Drosophila melanogaster Clc (Clathrin light chain)

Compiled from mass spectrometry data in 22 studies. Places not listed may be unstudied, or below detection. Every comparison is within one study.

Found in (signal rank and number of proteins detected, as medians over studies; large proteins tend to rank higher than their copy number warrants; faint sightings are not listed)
prepupa: rank 590 of 6900 (1 study)
testis: rank 660 of 5700 (1 study)
larva: rank 710 of 5100 (2 studies, 620 to 810)
S2R+ cells: rank 700 of 4200 (1 study)
head: rank 930 of 4600 (4 studies, 250 to 1500)
preblastoderm embryo extract: rank 710 of 2500 (1 study)
whole body: rank 840 of 3100 (3 studies, 390 to 1300)
male accessory gland: rank 610 of 1500 (1 study)
S2 cells (Drosophila melanogaster with Cricket paralysis virus): rank 590 of 1400 (1 study)
S2 cells: rank 600 of 1400 (1 study)
embryo: rank 700 of 1600 (1 study)
midgut: rank 910 of 2400 (1 study)
female reproductive tract: rank 790 of 1700 (1 study)
flight muscle: rank 950 of 2200 (1 study)

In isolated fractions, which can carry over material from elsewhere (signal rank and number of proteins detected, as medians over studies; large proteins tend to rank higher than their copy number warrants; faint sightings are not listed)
L2-4 cells, cytoplasm: rank 180 of 3300 (1 study)
L2-4 cells, membranes: rank 250 of 3900 (1 study)
L2-4 cells, soluble nuclear extract: rank 320 of 3800 (1 study)
L2-4 cells, chromatin: rank 620 of 3400 (1 study)
S2 cells, lipid droplets: rank 680 of 4100 (1 study)
L2-4 cells, final pellet: rank 800 of 3300 (1 study)
embryo, nucleus: rank 900 of 3600 (1 study)

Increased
salm knockdown vs wild type — indirect flight muscles of adult Drosophila melanogaster — 2.1x (n=2)

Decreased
P. entomophila infection (6 h) vs uninfected — dissected guts of adult male Drosophila melanogaster — 1.5x (n=5)

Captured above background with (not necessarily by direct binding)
MIM-Emerald pull-down vs yw control pull-down — anti-GFP pull-downs from salivary glands of third instar Drosophila melanogaster larvae — 4.7x (n=4)